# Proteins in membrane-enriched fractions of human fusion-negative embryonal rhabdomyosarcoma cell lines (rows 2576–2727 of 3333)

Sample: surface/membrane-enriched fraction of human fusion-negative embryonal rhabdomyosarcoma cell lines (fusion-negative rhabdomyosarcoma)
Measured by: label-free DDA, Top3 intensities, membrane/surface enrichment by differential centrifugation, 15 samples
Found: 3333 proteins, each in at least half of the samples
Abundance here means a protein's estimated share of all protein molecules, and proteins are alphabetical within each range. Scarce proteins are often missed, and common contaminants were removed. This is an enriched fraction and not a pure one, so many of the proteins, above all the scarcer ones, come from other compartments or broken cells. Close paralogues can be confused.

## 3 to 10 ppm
ACAT1, Acetyl-CoA acetyltransferase, mitochondrial
AIMP1, Aminoacyl tRNA synthase complex-interacting multifunctional protein 1
AIP, AH receptor-interacting protein
APOL2, Apolipoprotein L2
ARPC3, Actin-related protein 2/3 complex subunit 3
BCL2L1, Bcl-2-like protein 1
BRK1, Protein BRICK1
BTN2A1, Butyrophilin subfamily 2 member A1
C12orf57, Protein C10
C1QBP, Complement component 1 Q subcomponent-binding protein, mitochondrial
CALHM5, Calcium homeostasis modulator protein 5
CAND2, Cullin-associated NEDD8-dissociated protein 2
CARM1, Histone-arginine methyltransferase CARM1
CC2D1A, Coiled-coil and C2 domain-containing protein 1A
CCZ1/CCZ1B, Vacuolar fusion protein CCZ1 homolog
CD320, CD320 antigen
CDC42BPA, Serine/threonine-protein kinase MRCK alpha
CDK4, Cyclin-dependent kinase 4
CIAO2B, Cytosolic iron-sulfur assembly component 2B
CLASP2, CLIP-associating protein 2
CLIP1, CAP-Gly domain-containing linker protein 1
CLPB, Mitochondrial disaggregase
CLTB, Clathrin light chain B
CNBP, CCHC-type zinc finger nucleic acid binding protein
CNOT10, CCR4-NOT transcription complex subunit 10
CPNE2, Copine-2
CSRP2, Cysteine and glycine-rich protein 2
DHRS13, Dehydrogenase/reductase SDR family member 13
DIDO1, Death-inducer obliterator 1
DNAJA3, DnaJ homolog subfamily A member 3, mitochondrial
DNAJB4, DnaJ homolog subfamily B member 4
ECSIT, Evolutionarily conserved signaling intermediate in Toll pathway, mitochondrial
EIF1, Eukaryotic translation initiation factor 1
EPB41, Protein 4.1
EXOSC7, Exosome complex component RRP42
FAM168B, Myelin-associated neurite-outgrowth inhibitor
FAM171B, Protein FAM171B
FN1, Fibronectin
FSD1, Fibronectin type III and SPRY domain-containing protein 1
FYCO1, FYVE and coiled-coil domain-containing protein 1
GADD45GIP1, Large ribosomal subunit protein mL64
GID8, Glucose-induced degradation protein 8 homolog
GNG2, Guanine nucleotide-binding protein G(I)/G(S)/G(O) subunit gamma-2
GNG5, Guanine nucleotide-binding protein G(I)/G(S)/G(O) subunit gamma-5
GOLGB1, Golgin subfamily B member 1
GYG1, Glycogenin-1
HDAC1, Histone deacetylase 1
HEATR6, HEAT repeat-containing protein 6
HGSNAT, Heparan-alpha-glucosaminide N-acetyltransferase
HSDL2, Hydroxysteroid dehydrogenase-like protein 2
IGDCC4, Immunoglobulin superfamily DCC subclass member 4
INF2, Inverted formin-2
INTS12, Integrator complex subunit 12
INTS3, Integrator complex subunit 3
ITGB3, Integrin beta-3
ITGB5, Integrin beta-5
JAK1, Tyrosine-protein kinase JAK1
KBTBD6, Kelch repeat and BTB domain-containing protein 6
KPNA1, Importin subunit alpha-5
LARP7, La-related protein 7
LASP1, LIM and SH3 domain protein 1
LIMS1, LIM and senescent cell antigen-like-containing domain protein 1
LMF2, Lipase maturation factor 2
LRPAP1, Alpha-2-macroglobulin receptor-associated protein
LSM3, U6 snRNA-associated Sm-like protein LSm3
LSM4, U6 snRNA-associated Sm-like protein LSm4
MAN2B1, Lysosomal alpha-mannosidase
MAP1LC3B/MAP1LC3B2, Microtubule-associated protein 1 light chain 3 beta
MAP2K1, Dual specificity mitogen-activated protein kinase kinase 1
MELTF, Melanotransferrin
MORF4L1, Mortality factor 4-like protein 1
MRE11, Double-strand break repair protein MRE11
MRPL19, Large ribosomal subunit protein bL19m
MRPL28, Large ribosomal subunit protein bL28m
NAPG, Gamma-soluble NSF attachment protein
NCS1, Neuronal calcium sensor 1
NDUFAF4, NADH dehydrogenase [ubiquinone] 1 alpha subcomplex assembly factor 4
NELFA, Negative elongation factor A
NELFCD, Negative elongation factor C/D
NELFE, Negative elongation factor E
OSBPL11, Oxysterol-binding protein-related protein 11
PCYT1A, Choline-phosphate cytidylyltransferase A
PGBD5, PiggyBac transposable element-derived protein 5
PKN1, Serine/threonine-protein kinase N1
POLR2J/POLR2J3/POLR2J2, DNA-directed RNA polymerase II subunit RPB11-a
PPM1L, Protein phosphatase 1L
PPP4C, Serine/threonine-protein phosphatase 4 catalytic subunit
PPP6R3, Serine/threonine-protein phosphatase 6 regulatory subunit 3
PRKAG1, 5'-AMP-activated protein kinase subunit gamma-1
PRPS2, Ribose-phosphate pyrophosphokinase 2
PTPN9, Tyrosine-protein phosphatase non-receptor type 9
PWP2, Periodic tryptophan protein 2 homolog
PXMP2, Peroxisomal membrane protein 2
RAB23, Ras-related protein Rab-23
RAB5IF, GEL complex subunit OPTI
RABGAP1, Rab GTPase-activating protein 1
RBM42, RNA-binding protein 42
REEP1, Receptor expression-enhancing protein 1
REPIN1, DNA-binding protein REPIN1
REPS1, RalBP1-associated Eps domain-containing protein 1
RFC1, Replication factor C subunit 1
RGS19, Regulator of G-protein signaling 19
RNF121, E3 ubiquitin ligase RNF121
RRAGC, Ras-related GTP-binding protein C
S100A9, Protein S100-A9
SBNO1, Protein strawberry notch homolog 1
SEMA6A, Semaphorin-6A
SLC19A1, Reduced folate transporter
SLC35E2B/SLC35E2A, Solute carrier family 35 member E2B
SLC39A11, Zinc transporter ZIP11
SPAST, Spastin
SRGAP2/SRGAP2B, SLIT-ROBO Rho GTPase-activating protein 2
STAMBP, STAM-binding protein
STAT3, Signal transducer and activator of transcription 3
STEEP1, STING ER exit protein
STK24, Serine/threonine-protein kinase 24
STMN1, Stathmin
STXBP3, Syntaxin-binding protein 3
SUDS3, Sin3 histone deacetylase corepressor complex component SDS3
SUGT1, Protein SGT1 homolog
SVIP, Small VCP/p97-interacting protein
TBC1D5, TBC1 domain family member 5
TCAF1, TRPM8 channel-associated factor 1
TCOF1, Treacle protein
THOC6, THO complex subunit 6
THOC7, THO complex subunit 7
THY1, Thy-1 membrane glycoprotein
TIMM9, Mitochondrial import inner membrane translocase subunit Tim9
TMEM132A, Transmembrane protein 132A
TMEM201, Transmembrane protein 201
TMEM63B, Mechanosensitive cation channel TMEM63B
TOMM34, Mitochondrial import receptor subunit TOM34
TPPP3, Tubulin polymerization-promoting protein family member 3
TRAPPC11, Trafficking protein particle complex subunit 11
TRIM32, E3 ubiquitin-protein ligase TRIM32
TSPAN14, Tetraspanin-14
UBXN7, UBX domain-containing protein 7
UQCC1, Ubiquinol-cytochrome c reductase complex assembly factor 1
USP11, Ubiquitin carboxyl-terminal hydrolase 11
USP15, Ubiquitin carboxyl-terminal hydrolase 15
USP47, Ubiquitin carboxyl-terminal hydrolase 47
UTP15, U3 small nucleolar RNA-associated protein 15 homolog
UXT, Protein UXT
VAMP8, Vesicle-associated membrane protein 8
VANGL2, Vang-like protein 2
VPS52, Vacuolar protein sorting-associated protein 52 homolog
WLS, Protein wntless homolog
XPO7, Exportin-7
YARS1, Tyrosine--tRNA ligase, cytoplasmic
ZC3H14, Zinc finger CCCH domain-containing protein 14
ZDHHC18, Palmitoyltransferase ZDHHC18
ZMYND8, MYND-type zinc finger-containing chromatin reader ZMYND8